## CSK (Tyrosine-protein kinase CSK) in Bos taurus

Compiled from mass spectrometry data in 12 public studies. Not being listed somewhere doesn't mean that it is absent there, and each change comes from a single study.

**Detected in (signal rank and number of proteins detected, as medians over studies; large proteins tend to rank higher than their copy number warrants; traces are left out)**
  peripheral blood lymphocytes; rank 330 of 1900 (1 study)
  milk somatic cells; rank 920 of 1500 (1 study)
  rumen epithelium; rank 1300 of 3000 (1 study)
  granulosa cells; rank 1600 of 4100 (1 study)
  arcuate nucleus; rank 1900 of 4300 (1 study)
  kidney; rank 2200 of 5200 (1 study)
  myoblasts; rank 2100 of 4800 (1 study)
  submandibular gland; rank 1800 of 3100 (1 study)
  anterior pituitary; rank 2500 of 3800 (1 study)
  testis; rank 3000 of 4400 (1 study)

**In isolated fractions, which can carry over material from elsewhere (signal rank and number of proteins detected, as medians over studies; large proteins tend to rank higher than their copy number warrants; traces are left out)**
  uterine fluid, extracellular vesicles; rank 480 of 2100 (1 study)

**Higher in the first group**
  heat inactivation after EV depletion vs heat inactivation before EV depletion [small extracellular vesicles isolated by ultracentrifugation from foetal bovine serum]: 1.7-fold (n=3)